# Saccharomyces cerevisiae TTI1 TEL2-interacting protein 1 [P36097]

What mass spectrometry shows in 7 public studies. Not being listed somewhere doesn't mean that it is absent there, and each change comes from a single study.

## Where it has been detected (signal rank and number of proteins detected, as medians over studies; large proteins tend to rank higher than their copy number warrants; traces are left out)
- cultured cells	no. 2100 of 3800 (6 studies, 820 to 2600)

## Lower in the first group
- whole-cell homogenate of Saccharomyces cerevisiae (strain SSY122) cells grown in SCD medium | 2 ug/ml tunicamycin (3 h) vs untreated | quantified only in untreated (n=3)

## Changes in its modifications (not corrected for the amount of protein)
- S817 phosphorylation (P36097): Saccharomyces cerevisiae cells grown in SD medium | 8 days of starvation vs exponential growth, both untreated | 2.2-fold higher (n=3)